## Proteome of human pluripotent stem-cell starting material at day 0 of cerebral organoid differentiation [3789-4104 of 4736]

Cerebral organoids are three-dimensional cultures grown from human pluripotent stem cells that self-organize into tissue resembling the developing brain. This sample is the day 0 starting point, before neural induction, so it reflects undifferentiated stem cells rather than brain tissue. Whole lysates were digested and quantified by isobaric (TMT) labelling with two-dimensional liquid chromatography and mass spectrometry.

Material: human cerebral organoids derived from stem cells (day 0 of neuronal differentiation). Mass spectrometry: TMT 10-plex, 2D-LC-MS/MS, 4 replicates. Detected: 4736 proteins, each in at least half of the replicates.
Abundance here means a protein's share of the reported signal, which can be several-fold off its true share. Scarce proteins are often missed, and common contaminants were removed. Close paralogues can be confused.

| symbol | protein id | description | share (ppm) | detected in |
| --- | --- | --- | --- | --- |
| MTARC1 | Q5VT66 | Mitochondrial amidoxime-reducing component 1 | 6.7 | 2/4 |
| DENND4C | Q5VZ89 | DENN domain-containing protein 4C | 6.6 | 3/4 |
| STK24 | Q9Y6E0 | Serine/threonine-protein kinase 24 | 6.6 | 4/4 |
| CHMP2A | O43633 | Charged multivesicular body protein 2a | 6.6 | 2/4 |
| GATAD2A | Q86YP4 | Transcriptional repressor p66-alpha | 6.6 | 3/4 |
| PICK1 | Q9NRD5 | PRKCA-binding protein | 6.6 | 2/4 |
| QRSL1 | Q9H0R6 | Glutamyl-tRNA(Gln) amidotransferase subunit A, mitochondrial | 6.6 | 2/4 |
| TTC5 | Q8N0Z6 | Tetratricopeptide repeat protein 5 | 6.6 | 4/4 |
| DICER1 | Q9UPY3 | Endoribonuclease Dicer | 6.6 | 4/4 |
| LAMA1 | P25391 | Laminin subunit alpha-1 | 6.6 | 2/4 |
| NMNAT1 | Q9HAN9 | Nicotinamide/nicotinic acid mononucleotide adenylyltransferase 1 | 6.6 | 4/4 |
| RETSAT | Q6NUM9 | All-trans-retinol 13,14-reductase | 6.5 | 3/4 |
| PHF10 | Q8WUB8 | PHD finger protein 10 | 6.5 | 4/4 |
| KIF1B | O60333 | Kinesin-like protein KIF1B | 6.5 | 3/4 |
| NOL4L/NOL4 | Q96MY1 | Nucleolar protein 4-like | 6.5 | 2/4 |
| FSIP2 | Q5CZC0 | Fibrous sheath-interacting protein 2 | 6.5 | 3/4 |
| STX16 | O14662 | Syntaxin-16 | 6.5 | 4/4 |
| ZNF143 | P52747 | Zinc finger protein 143 | 6.5 | 2/4 |
| TCF12 | Q99081 | Transcription factor 12 | 6.5 | 3/4 |
| TMEM263 | Q8WUH6 | Transmembrane protein 263 | 6.5 | 2/4 |
| PPM1F | P49593 | Protein phosphatase 1F | 6.5 | 4/4 |
| INPPL1 | O15357 | Phosphatidylinositol 3,4,5-trisphosphate 5-phosphatase 2 | 6.5 | 3/4 |
| UTRN | P46939 | Utrophin | 6.5 | 4/4 |
| LRP4 | O75096 | Low-density lipoprotein receptor-related protein 4 | 6.5 | 4/4 |
| TXNDC9 | O14530 | Thioredoxin domain-containing protein 9 | 6.4 | 2/4 |
| DIMT1 | Q9UNQ2 | Dimethyladenosine transferase | 6.4 | 2/4 |
| RASA4/RASA4B | O43374 | Ras GTPase-activating protein 4 | 6.4 | 4/4 |
| SAMD1 | Q6SPF0 | Sterile alpha motif domain-containing protein 1 | 6.4 | 3/4 |
| ACBD6 | Q9BR61 | Acyl-CoA-binding domain-containing protein 6 | 6.4 | 3/4 |
| NUCKS1 | Q9H1E3 | Nuclear ubiquitous casein and cyclin-dependent kinase substrate 1 | 6.4 | 4/4 |
| SLC12A9 | Q9BXP2 | Solute carrier family 12 member 9 | 6.4 | 2/4 |
| NPM3 | O75607 | Nucleoplasmin-3 | 6.4 | 4/4 |
| HAUS6 | Q7Z4H7 | HAUS augmin-like complex subunit 6 | 6.4 | 4/4 |
| TCF20 | Q9UGU0 | Transcription factor 20 | 6.4 | 3/4 |
| KLHL22 | Q53GT1 | Kelch-like protein 22 | 6.3 | 4/4 |
| IVNS1ABP | Q9Y6Y0 | Influenza virus NS1A-binding protein | 6.3 | 2/4 |
| CDKN2AIP | Q9NXV6 | CDKN2A-interacting protein | 6.3 | 3/4 |
| AHCYL1 | O43865 | S-adenosylhomocysteine hydrolase-like protein 1 | 6.3 | 4/4 |
| CHCHD1 | Q96BP2 | Small ribosomal subunit protein mS37 | 6.3 | 2/4 |
| RASA1 | P20936 | Ras GTPase-activating protein 1 | 6.3 | 4/4 |
| HSPA12A | O43301 | Heat shock 70 kDa protein 12A | 6.2 | 2/4 |
| ISG20L2 | Q9H9L3 | Interferon-stimulated 20 kDa exonuclease-like 2 | 6.2 | 2/4 |
| ACOX3 | O15254 | Peroxisomal acyl-coenzyme A oxidase 3 | 6.2 | 4/4 |
| PUS7 | Q96PZ0 | Pseudouridylate synthase 7 homolog | 6.2 | 2/4 |
| NDUFA6 | P56556 | NADH dehydrogenase [ubiquinone] 1 alpha subcomplex subunit 6 | 6.2 | 2/4 |
| SDHAF2 | Q9NX18 | Succinate dehydrogenase assembly factor 2, mitochondrial | 6.2 | 3/4 |
| NRP1 | O14786 | Neuropilin-1 | 6.2 | 4/4 |
| KDM1B | Q8NB78 | Lysine-specific histone demethylase 2 | 6.2 | 3/4 |
| IPO8 | O15397 | Importin-8 | 6.2 | 2/4 |
| SNX17 | Q15036 | Sorting nexin-17 | 6.1 | 3/4 |
| SNCB | Q16143 | Beta-synuclein | 6.1 | 4/4 |
| NVL | O15381 | Nuclear valosin-containing protein-like | 6.1 | 3/4 |
| GSDME | O60443 | Gasdermin-E | 6.1 | 2/4 |
| ANO6 | Q4KMQ2 | Anoctamin-6 | 6.1 | 3/4 |
| SLC25A46 | Q96AG3 | Mitochondrial outer membrane protein SLC25A46 | 6.1 | 3/4 |
| ATG16L1 | Q676U5 | Autophagy-related protein 16-1 | 6 | 3/4 |
| HERC4 | Q5GLZ8 | Probable E3 ubiquitin-protein ligase HERC4 | 6 | 4/4 |
| SMG1 | Q96Q15 | Serine/threonine-protein kinase SMG1 | 6 | 4/4 |
| SDF2 | Q99470 | Stromal cell-derived factor 2 | 6 | 4/4 |
| COG8 | Q96MW5 | Conserved oligomeric Golgi complex subunit 8 | 6 | 4/4 |
| CHPF | Q8IZ52 | Chondroitin sulfate synthase 2 | 6 | 4/4 |
| PBX3 | P40426 | Pre-B-cell leukemia transcription factor 3 | 6 | 3/4 |
| DHX8 | Q14562 | ATP-dependent RNA helicase DHX8 | 6 | 4/4 |
| BRD7 | Q9NPI1 | Bromodomain-containing protein 7 | 6 | 2/4 |
| NOTCH1 | P46531 | Neurogenic locus notch homolog protein 1 | 6 | 3/4 |
| ANKLE2 | Q86XL3 | Ankyrin repeat and LEM domain-containing protein 2 | 5.9 | 3/4 |
| CRELD2 | Q6UXH1 | Protein disulfide isomerase CRELD2 | 5.9 | 3/4 |
| PAAF1 | Q9BRP4 | Proteasomal ATPase-associated factor 1 | 5.9 | 2/4 |
| FBXO2 | Q9UK22 | F-box only protein 2 | 5.9 | 3/4 |
| SNAPIN | O95295 | SNARE-associated protein Snapin | 5.9 | 4/4 |
| CCDC25 | Q86WR0 | Coiled-coil domain-containing protein 25 | 5.9 | 2/4 |
| TRIM9 | Q9C026 | E3 ubiquitin-protein ligase TRIM9 | 5.9 | 4/4 |
| GCAT | O75600 | 2-amino-3-ketobutyrate coenzyme A ligase, mitochondrial | 5.9 | 2/4 |
| GLRX | P35754 | Glutaredoxin-1 | 5.9 | 4/4 |
| ZIC2 | O95409 | Zinc finger protein ZIC 2 | 5.9 | 2/4 |
| ITGB8 | P26012 | Integrin beta-8 | 5.9 | 2/4 |
| BBS4 | Q96RK4 | BBSome complex member BBS4 | 5.8 | 2/4 |
| PCIF1 | Q9H4Z3 | mRNA (2'-O-methyladenosine-N(6)-)-methyltransferase | 5.8 | 3/4 |
| RAP1GAP | P47736 | Rap1 GTPase-activating protein 1 | 5.8 | 3/4 |
| RNF114 | Q9Y508 | E3 ubiquitin-protein ligase RNF114 | 5.8 | 4/4 |
| ZNF148 | Q9UQR1 | Zinc finger protein 148 | 5.8 | 2/4 |
| ZMYND11 | Q15326 | Zinc finger MYND domain-containing protein 11 | 5.8 | 4/4 |
| THOC6 | Q86W42 | THO complex subunit 6 | 5.8 | 2/4 |
| GRK2 | P25098 | Beta-adrenergic receptor kinase 1 | 5.8 | 4/4 |
| TOX4/TOX2/TOX/… | O94842 | TOX high mobility group box family member 4 | 5.8 | 4/4 |
| ELP6 | Q0PNE2 | Elongator complex protein 6 | 5.8 | 2/4 |
| MZT2A/MZT2B | Q6P582 | Mitotic-spindle organizing protein 2A | 5.8 | 4/4 |
| MRPL32 | Q9BYC8 | Large ribosomal subunit protein bL32m | 5.7 | 3/4 |
| SNX8 | Q9Y5X2 | Sorting nexin-8 | 5.7 | 3/4 |
| CWC27 | Q6UX04 | Spliceosome-associated protein CWC27 homolog | 5.7 | 4/4 |
| SFSWAP | Q12872 | Splicing factor, suppressor of white-apricot homolog | 5.7 | 2/4 |
| COA6 | Q5JTJ3 | Cytochrome c oxidase assembly factor 6 homolog | 5.7 | 4/4 |
| CXorf38 | Q8TB03 | Uncharacterized protein CXorf38 | 5.7 | 4/4 |
| WWOX | Q9NZC7 | WW domain-containing oxidoreductase | 5.7 | 2/4 |
| RB1 | P06400 | Retinoblastoma-associated protein | 5.7 | 2/4 |
| ROBO1 | Q9Y6N7 | Roundabout homolog 1 | 5.7 | 2/4 |
| RHOG | P84095 | Rho-related GTP-binding protein RhoG | 5.6 | 3/4 |
| VPS50 | Q96JG6 | Syndetin | 5.6 | 3/4 |
| DEPTOR | Q8TB45 | DEP domain-containing mTOR-interacting protein | 5.6 | 2/4 |
| ACAD10 | Q6JQN1 | Acyl-CoA dehydrogenase family member 10 | 5.6 | 3/4 |
| FTL | P02792 | Ferritin light chain | 5.6 | 2/4 |
| RAD23A | P54725 | UV excision repair protein RAD23 homolog A | 5.6 | 3/4 |
| NOP14 | P78316 | Nucleolar protein 14 | 5.6 | 3/4 |
| SUZ12 | Q15022 | Polycomb protein SUZ12 | 5.6 | 3/4 |
| GSTCD | Q8NEC7 | Glutathione S-transferase C-terminal domain-containing protein | 5.6 | 4/4 |
| MICU1 | Q9BPX6 | Calcium uptake protein 1, mitochondrial | 5.6 | 2/4 |
| DBR1 | Q9UK59 | Lariat debranching enzyme | 5.6 | 2/4 |
| ACBD7 | Q8N6N7 | Acyl-CoA-binding domain-containing protein 7 | 5.6 | 3/4 |
| MLYCD | O95822 | Malonyl-CoA decarboxylase, mitochondrial | 5.5 | 4/4 |
| PATL1 | Q86TB9 | Protein PAT1 homolog 1 | 5.5 | 2/4 |
| ARID3B/ARID3A | Q8IVW6 | AT-rich interactive domain-containing protein 3B | 5.5 | 2/4 |
| GSTZ1 | O43708 | Maleylacetoacetate isomerase | 5.5 | 4/4 |
| BCKDK | O14874 | Branched-chain alpha-ketoacid dehydrogenase kinase | 5.5 | 3/4 |
| PITPNM1 | O00562 | Membrane-associated phosphatidylinositol transfer protein 1 | 5.5 | 4/4 |
| USP15 | Q9Y4E8 | Ubiquitin carboxyl-terminal hydrolase 15 | 5.5 | 2/4 |
| MPHOSPH8 | Q99549 | M-phase phosphoprotein 8 | 5.5 | 4/4 |
| ZNF579 | Q8NAF0 | Zinc finger protein 579 | 5.5 | 4/4 |
| DDX28 | Q9NUL7 | Probable ATP-dependent RNA helicase DDX28 | 5.5 | 3/4 |
| SMAD4 | Q13485 | Mothers against decapentaplegic homolog 4 | 5.5 | 3/4 |
| SLC5A6 | Q9Y289 | Sodium-dependent multivitamin transporter | 5.5 | 4/4 |
| RSBN1 | Q5VWQ0 | Lysine-specific demethylase 9 | 5.5 | 3/4 |
| PTPRA | P18433 | Receptor-type tyrosine-protein phosphatase alpha | 5.5 | 3/4 |
| GRM1 | Q13255 | Metabotropic glutamate receptor 1 | 5.4 | 4/4 |
| DLG1 | Q12959 | Disks large homolog 1 | 5.4 | 3/4 |
| VPS35L | Q7Z3J2 | VPS35 endosomal protein-sorting factor-like | 5.4 | 3/4 |
| CASP6 | P55212 | Caspase-6 | 5.4 | 3/4 |
| WTAP | Q15007 | Pre-mRNA-splicing regulator WTAP | 5.4 | 4/4 |
| CBR4 | Q8N4T8 | 3-oxoacyl-[acyl-carrier-protein] reductase | 5.4 | 3/4 |
| SPOCK2 | Q92563 | Testican-2 | 5.4 | 2/4 |
| MPP1 | Q00013 | 55 kDa erythrocyte membrane protein | 5.4 | 3/4 |
| UPF3B | Q9BZI7 | Regulator of nonsense transcripts 3B | 5.3 | 3/4 |
| AKT2 | P31751 | RAC-beta serine/threonine-protein kinase | 5.3 | 2/4 |
| NSL1 | Q96IY1 | Kinetochore-associated protein NSL1 homolog | 5.3 | 2/4 |
| ATG7 | O95352 | Ubiquitin-like modifier-activating enzyme ATG7 | 5.3 | 4/4 |
| CPEB4 | Q17RY0 | Cytoplasmic polyadenylation element-binding protein 4 | 5.3 | 2/4 |
| KIF23 | Q02241 | Kinesin-like protein KIF23 | 5.3 | 2/4 |
| DCP1A | Q9NPI6 | mRNA-decapping enzyme 1A | 5.3 | 4/4 |
| COMMD10 | Q9Y6G5 | COMM domain-containing protein 10 | 5.3 | 3/4 |
| NOTCH3 | Q9UM47 | Neurogenic locus notch homolog protein 3 | 5.3 | 3/4 |
| FXYD6 | Q9H0Q3 | FXYD domain-containing ion transport regulator 6 | 5.3 | 2/4 |
| IDUA | P35475 | Alpha-L-iduronidase | 5.3 | 4/4 |
| APOBEC3B | Q9UH17 | DNA dC->dU-editing enzyme APOBEC-3B | 5.3 | 3/4 |
| EXOG | Q9Y2C4 | Nuclease EXOG, mitochondrial | 5.3 | 4/4 |
| NCAM2 | O15394 | Neural cell adhesion molecule 2 | 5.3 | 2/4 |
| ITGB5 | P18084 | Integrin beta-5 | 5.3 | 2/4 |
| SIN3B | O75182 | Paired amphipathic helix protein Sin3b | 5.3 | 3/4 |
| DNAJC6 | O75061 | Auxilin | 5.3 | 4/4 |
| SLC38A10 | Q9HBR0 | Solute carrier family 38 member 10 | 5.3 | 3/4 |
| ARHGEF11 | O15085 | Rho guanine nucleotide exchange factor 11 | 5.3 | 3/4 |
| SEC61A2 | Q9H9S3 | Protein transport protein Sec61 subunit alpha isoform 2 | 5.3 | 3/4 |
| BORCS7 | Q96B45 | BLOC-1-related complex subunit 7 | 5.3 | 2/4 |
| XPC | Q01831 | DNA repair protein complementing XP-C cells | 5.3 | 3/4 |
| CLYBL | Q8N0X4 | Citramalyl-CoA lyase, mitochondrial | 5.3 | 3/4 |
| CCDC97 | Q96F63 | Coiled-coil domain-containing protein 97 | 5.2 | 4/4 |
| FBXO21 | O94952 | F-box only protein 21 | 5.2 | 3/4 |
| RAB12 | Q6IQ22 | Ras-related protein Rab-12 | 5.2 | 3/4 |
| PPP6R2 | O75170 | Serine/threonine-protein phosphatase 6 regulatory subunit 2 | 5.2 | 4/4 |
| LINGO1 | Q96FE5 | Leucine-rich repeat and immunoglobulin-like domain-containing nogo receptor-interacting protein 1 | 5.2 | 4/4 |
| OSBPL11 | Q9BXB4 | Oxysterol-binding protein-related protein 11 | 5.1 | 3/4 |
| OGFR | Q9NZT2 | Opioid growth factor receptor | 5.1 | 3/4 |
| METTL14 | Q9HCE5 | N(6)-adenosine-methyltransferase non-catalytic subunit METTL14 | 5.1 | 2/4 |
| WRNIP1 | Q96S55 | ATPase WRNIP1 | 5.1 | 4/4 |
| PHF3 | Q92576 | PHD finger protein 3 | 5.1 | 3/4 |
| GABPA | Q06546 | GA-binding protein alpha chain | 5.1 | 4/4 |
| RBBP6 | Q7Z6E9 | E3 ubiquitin-protein ligase RBBP6 | 5.1 | 3/4 |
| AGAP1 | Q9UPQ3 | Arf-GAP with GTPase, ANK repeat and PH domain-containing protein 1 | 5.1 | 2/4 |
| FAM120B | Q96EK7 | Constitutive coactivator of peroxisome proliferator-activated receptor gamma | 5.1 | 4/4 |
| PLXNA4 | Q9HCM2 | Plexin-A4 | 5.1 | 3/4 |
| HS6ST2 | Q96MM7 | Heparan-sulfate 6-O-sulfotransferase 2 | 5.1 | 3/4 |
| DOCK4 | Q8N1I0 | Dedicator of cytokinesis protein 4 | 5.1 | 4/4 |
| FBXL20 | Q96IG2 | F-box/LRR-repeat protein 20 | 5.1 | 4/4 |
| MTR | Q99707 | Methionine synthase | 5.1 | 4/4 |
| VPS8 | Q8N3P4 | Vacuolar protein sorting-associated protein 8 homolog | 5 | 3/4 |
| SRCIN1 | Q9C0H9 | SRC kinase signaling inhibitor 1 | 5 | 3/4 |
| PTGIS | Q16647 | Prostacyclin synthase | 5 | 2/4 |
| POMT2 | Q9UKY4 | Protein O-mannosyl-transferase 2 | 5 | 4/4 |
| SNAP29 | O95721 | Synaptosomal-associated protein 29 | 5 | 3/4 |
| TRAM1 | Q15629 | Translocating chain-associated membrane protein 1 | 5 | 4/4 |
| PNMA1/MOAP1/PNMA5 | Q8ND90 | Paraneoplastic antigen Ma1 | 5 | 3/4 |
| MKRN2 | Q9H000 | E3 ubiquitin-protein ligase makorin-2 | 5 | 4/4 |
| SAP30BP | Q9UHR5 | SAP30-binding protein | 5 | 3/4 |
| TSR1 | Q2NL82 | Pre-rRNA-processing protein TSR1 homolog | 5 | 2/4 |
| PRKX/PRKY | P51817 | cAMP-dependent protein kinase catalytic subunit PRKX | 4.9 | 2/4 |
| WASF2 | Q9Y6W5 | Actin-binding protein WASF2 | 4.9 | 2/4 |
| FANCD2 | Q9BXW9 | Fanconi anemia group D2 protein | 4.9 | 3/4 |
| RFTN2 | Q52LD8 | Raftlin-2 | 4.9 | 3/4 |
| TENM4 | Q6N022 | Teneurin-4 | 4.9 | 3/4 |
| PXN | P49023 | Paxillin | 4.9 | 3/4 |
| ANKRD17 | O75179 | Ankyrin repeat domain-containing protein 17 | 4.9 | 2/4 |
| ENGASE | Q8NFI3 | Cytosolic endo-beta-N-acetylglucosaminidase | 4.9 | 3/4 |
| CRYAB | P02511 | Alpha-crystallin B chain | 4.9 | 4/4 |
| WDR54 | Q9H977 | WD repeat-containing protein 54 | 4.9 | 4/4 |
| PITPNC1 | Q9UKF7 | Cytoplasmic phosphatidylinositol transfer protein 1 | 4.9 | 4/4 |
| LIMCH1 | Q9UPQ0 | LIM and calponin homology domains-containing protein 1 | 4.9 | 4/4 |
| CACHD1 | Q5VU97 | VWFA and cache domain-containing protein 1 | 4.9 | 2/4 |
| MED4 | Q9NPJ6 | Mediator of RNA polymerase II transcription subunit 4 | 4.9 | 2/4 |
| CDC42EP4 | Q9H3Q1 | Cdc42 effector protein 4 | 4.9 | 3/4 |
| DLG5 | Q8TDM6 | Disks large homolog 5 | 4.8 | 4/4 |
| MYO1C | O00159 | Unconventional myosin-Ic | 4.8 | 3/4 |
| AFAP1 | Q8N556 | Actin filament-associated protein 1 | 4.8 | 4/4 |
| FRMD4A | Q9P2Q2 | FERM domain-containing protein 4A | 4.8 | 2/4 |
| DNAJB2 | P25686 | DnaJ homolog subfamily B member 2 | 4.8 | 4/4 |
| STRN3 | Q13033 | Striatin-3 | 4.8 | 3/4 |
| SWAP70 | Q9UH65 | Switch-associated protein 70 | 4.8 | 4/4 |
| MAGI3 | Q5TCQ9 | Membrane-associated guanylate kinase, WW and PDZ domain-containing protein 3 | 4.8 | 2/4 |
| LRSAM1 | Q6UWE0 | E3 ubiquitin-protein ligase LRSAM1 | 4.8 | 4/4 |
| MYCBP2 | O75592 | E3 ubiquitin-protein ligase MYCBP2 | 4.8 | 3/4 |
| ACADS | P16219 | Short-chain specific acyl-CoA dehydrogenase, mitochondrial | 4.8 | 3/4 |
| WDR41 | Q9HAD4 | WD repeat-containing protein 41 | 4.8 | 3/4 |
| RNF31 | Q96EP0 | E3 ubiquitin-protein ligase RNF31 | 4.8 | 3/4 |
| INTS12 | Q96CB8 | Integrator complex subunit 12 | 4.8 | 2/4 |
| AKT1S1 | Q96B36 | Proline-rich AKT1 substrate 1 | 4.8 | 3/4 |
| KDM5C | P41229 | Lysine-specific demethylase 5C | 4.7 | 4/4 |
| TMTC4 | Q5T4D3 | Protein O-mannosyl-transferase TMTC4 | 4.7 | 4/4 |
| MAPK7 | Q13164 | Mitogen-activated protein kinase 7 | 4.7 | 4/4 |
| PSMG2 | Q969U7 | Proteasome assembly chaperone 2 | 4.7 | 4/4 |
| SGTB | Q96EQ0 | Small glutamine-rich tetratricopeptide repeat-containing protein beta | 4.7 | 3/4 |
| PKN2 | Q16513 | Serine/threonine-protein kinase N2 | 4.7 | 4/4 |
| KIF14 | Q15058 | Kinesin-like protein KIF14 | 4.7 | 3/4 |
| ORC2 | Q13416 | Origin recognition complex subunit 2 | 4.7 | 2/4 |
| TAMM41 | Q96BW9 | Phosphatidate cytidylyltransferase, mitochondrial | 4.7 | 4/4 |
| NDE1 | Q9NXR1 | Nuclear distribution protein nudE homolog 1 | 4.7 | 3/4 |
| DCTN5 | Q9BTE1 | Dynactin subunit 5 | 4.6 | 4/4 |
| PCSK1 | P29120 | Neuroendocrine convertase 1 | 4.6 | 4/4 |
| OGFOD1 | Q8N543 | Prolyl 3-hydroxylase OGFOD1 | 4.6 | 4/4 |
| LEKR1 | Q6ZMV7 | Protein LEKR1 | 4.6 | 2/4 |
| REM2 | Q8IYK8 | GTP-binding protein REM 2 | 4.6 | 2/4 |
| DHRS7B | Q6IAN0 | Dehydrogenase/reductase SDR family member 7B | 4.6 | 2/4 |
| ATXN7L3B | Q96GX2 | Ataxin-7-like protein 3B | 4.6 | 2/4 |
| CUL7 | Q14999 | Cullin-7 | 4.6 | 3/4 |
| ANKRD46 | Q86W74 | Ankyrin repeat domain-containing protein 46 | 4.6 | 2/4 |
| PEX11B | O96011 | Peroxisomal membrane protein 11B | 4.5 | 3/4 |
| PSMG1 | O95456 | Proteasome assembly chaperone 1 | 4.5 | 2/4 |
| ZNF219 | Q9P2Y4 | Zinc finger protein 219 | 4.5 | 4/4 |
| BRCC3 | P46736 | Lys-63-specific deubiquitinase BRCC36 | 4.5 | 2/4 |
| GLMN | Q92990 | Glomulin | 4.5 | 2/4 |
| GATAD2B | Q8WXI9 | Transcriptional repressor p66-beta | 4.5 | 3/4 |
| NTRK2 | Q16620 | BDNF/NT-3 growth factors receptor | 4.5 | 4/4 |
| FAM120C | Q9NX05 | Constitutive coactivator of PPAR-gamma-like protein 2 | 4.5 | 2/4 |
| FAM234A | Q9H0X4 | Protein FAM234A | 4.5 | 4/4 |
| COG7 | P83436 | Conserved oligomeric Golgi complex subunit 7 | 4.5 | 4/4 |
| APOL2 | Q9BQE5 | Apolipoprotein L2 | 4.5 | 3/4 |
| PGM5 | Q15124 | Phosphoglucomutase-like protein 5 | 4.5 | 4/4 |
| DNAAF10 | Q96MX6 | Dynein axonemal assembly factor 10 | 4.4 | 3/4 |
| PEX5 | P50542 | Peroxisomal targeting signal 1 receptor | 4.4 | 4/4 |
| EPS15 | P42566 | Epidermal growth factor receptor substrate 15 | 4.4 | 3/4 |
| PAXBP1 | Q9Y5B6 | PAX3- and PAX7-binding protein 1 | 4.4 | 4/4 |
| ACSF3 | Q4G176 | Malonate--CoA ligase ACSF3, mitochondrial | 4.4 | 4/4 |
| NSMCE3 | Q96MG7 | Non-structural maintenance of chromosomes element 3 homolog | 4.4 | 3/4 |
| REPS1 | Q96D71 | RalBP1-associated Eps domain-containing protein 1 | 4.4 | 3/4 |
| MED28 | Q9H204 | Mediator of RNA polymerase II transcription subunit 28 | 4.4 | 2/4 |
| ARMC1 | Q9NVT9 | Armadillo repeat-containing protein 1 | 4.4 | 2/4 |
| CCNY | Q8ND76 | Cyclin-Y | 4.4 | 3/4 |
| PHF1 | O43189 | PHD finger protein 1 | 4.4 | 4/4 |
| PPP4R2 | Q9NY27 | Serine/threonine-protein phosphatase 4 regulatory subunit 2 | 4.4 | 2/4 |
| MED8 | Q96G25 | Mediator of RNA polymerase II transcription subunit 8 | 4.4 | 4/4 |
| PCDHGB6 | Q9Y5F9 | Protocadherin gamma-B6 | 4.4 | 2/4 |
| GID8 | Q9NWU2 | Glucose-induced degradation protein 8 homolog | 4.4 | 4/4 |
| NEU1 | Q99519 | Sialidase-1 | 4.4 | 3/4 |
| CRACD | Q6ZU35 | Capping protein-inhibiting regulator of actin dynamics | 4.4 | 4/4 |
| MTMR2 | Q13614 | Phosphatidylinositol-3,5-bisphosphate 3-phosphatase MTMR2 | 4.4 | 2/4 |
| CNTNAP2 | Q9UHC6 | Contactin-associated protein-like 2 | 4.4 | 3/4 |
| CACTIN | Q8WUQ7 | Splicing factor Cactin | 4.3 | 2/4 |
| PRTFDC1 | Q9NRG1 | Phosphoribosyltransferase domain-containing protein 1 | 4.3 | 2/4 |
| VPS39 | Q96JC1 | Vam6/Vps39-like protein | 4.3 | 3/4 |
| MVB12B | Q9H7P6 | Multivesicular body subunit 12B | 4.3 | 3/4 |
| ATP2B2 | Q01814 | Plasma membrane calcium-transporting ATPase 2 | 4.3 | 3/4 |
| SNX18 | Q96RF0 | Sorting nexin-18 | 4.3 | 4/4 |
| ECT2 | Q9H8V3 | Protein ECT2 | 4.3 | 3/4 |
| ECHDC1 | Q9NTX5 | Ethylmalonyl-CoA decarboxylase | 4.3 | 2/4 |
| AGPAT3 | Q9NRZ7 | 1-acyl-sn-glycerol-3-phosphate acyltransferase gamma | 4.3 | 2/4 |
| INPP5K | Q9BT40 | Inositol polyphosphate 5-phosphatase K | 4.3 | 4/4 |
| SAMD4B | Q5PRF9 | Protein Smaug homolog 2 | 4.3 | 4/4 |
| SORBS3 | O60504 | Vinexin | 4.3 | 2/4 |
| SELENOM | Q8WWX9 | Selenoprotein M | 4.3 | 3/4 |
| AP1S1 | P61966 | AP-1 complex subunit sigma-1A | 4.3 | 2/4 |
| QTRT2 | Q9H974 | Queuine tRNA-ribosyltransferase accessory subunit 2 | 4.3 | 3/4 |
| COIL | P38432 | Coilin | 4.3 | 4/4 |
| ZHX2 | Q9Y6X8 | Zinc fingers and homeoboxes protein 2 | 4.3 | 3/4 |
| LRRC17 | Q8N6Y2 | Leucine-rich repeat-containing protein 17 | 4.2 | 3/4 |
| PPP1R9A | Q9ULJ8 | Neurabin-1 | 4.2 | 2/4 |
| TMEM94 | Q12767 | Transmembrane protein 94 | 4.2 | 4/4 |
| RPIA | P49247 | Ribose-5-phosphate isomerase | 4.2 | 4/4 |
| NSD1 | Q96L73 | Histone-lysine N-methyltransferase, H3 lysine-36 specific | 4.2 | 2/4 |
| RET | P07949 | Proto-oncogene tyrosine-protein kinase receptor Ret | 4.2 | 3/4 |
| SELENOT | P62341 | Thioredoxin reductase-like selenoprotein T | 4.2 | 2/4 |
| TM7SF2 | O76062 | Delta(14)-sterol reductase TM7SF2 | 4.2 | 3/4 |
| PLEKHA6 | Q9Y2H5 | Pleckstrin homology domain-containing family A member 6 | 4.2 | 4/4 |
| IRF2BP2 | Q7Z5L9 | Interferon regulatory factor 2-binding protein 2 | 4.2 | 3/4 |
| ZNF622 | Q969S3 | Cytoplasmic 60S subunit biogenesis factor ZNF622 | 4.2 | 3/4 |
| AGPAT5 | Q9NUQ2 | 1-acyl-sn-glycerol-3-phosphate acyltransferase epsilon | 4.2 | 4/4 |
| DNAAF5 | Q86Y56 | Dynein axonemal assembly factor 5 | 4.2 | 4/4 |
| WDR46 | O15213 | WD repeat-containing protein 46 | 4.2 | 2/4 |
| RAB6D/RAB6C | Q53S08 | Ras-related protein Rab-6D | 4.2 | 4/4 |
| ARSA | P15289 | Arylsulfatase A | 4.1 | 3/4 |
| SORBS2 | O94875 | Sorbin and SH3 domain-containing protein 2 | 4.1 | 3/4 |
| TRMT11 | Q7Z4G4 | tRNA (guanine(10)-N(2))-methyltransferase TRMT11 | 4.1 | 3/4 |
| LACTB | P83111 | Serine beta-lactamase-like protein LACTB, mitochondrial | 4.1 | 4/4 |
| HECTD3 | Q5T447 | E3 ubiquitin-protein ligase HECTD3 | 4.1 | 3/4 |
| SLMAP | Q14BN4 | Sarcolemmal membrane-associated protein | 4.1 | 4/4 |
| BIRC6 | Q9NR09 | Dual E2 ubiquitin-conjugating enzyme/E3 ubiquitin-protein ligase BIRC6 | 4.1 | 3/4 |
| KMT2A | Q03164 | Histone-lysine N-methyltransferase 2A | 4.1 | 3/4 |
| SERPINB6 | P35237 | Serpin B6 | 4.1 | 2/4 |
| SLC44A1 | Q8WWI5 | Choline transporter-like protein 1 | 4.1 | 3/4 |
| PPIL2 | Q13356 | RING-type E3 ubiquitin-protein ligase PPIL2 | 4.1 | 3/4 |
| PSME4 | Q14997 | Proteasome activator complex subunit 4 | 4.1 | 4/4 |
| RETREG2 | Q8NC44 | Reticulophagy regulator 2 | 4.1 | 4/4 |
| GTF2E2 | P29084 | Transcription initiation factor IIE subunit beta | 4 | 2/4 |
| Mgu | P10746 | Uroporphyrinogen-III synthase | 4 | 3/4 |
| ACTL6B | O94805 | Actin-like protein 6B | 4 | 4/4 |
| CASTOR2 | A6NHX0 | Cytosolic arginine sensor for mTORC1 subunit 2 | 4 | 4/4 |
| UBL4A | P11441 | Ubiquitin-like protein 4A | 4 | 3/4 |
| NSUN5 | Q96P11 | 28S rRNA (cytosine-C(5))-methyltransferase | 4 | 3/4 |
| NIBAN2 | Q96TA1 | Protein Niban 2 | 4 | 3/4 |
| ST7 | Q9NRC1 | Suppressor of tumorigenicity 7 protein | 4 | 2/4 |
| LSR | Q86X29 | Lipolysis-stimulated lipoprotein receptor | 4 | 2/4 |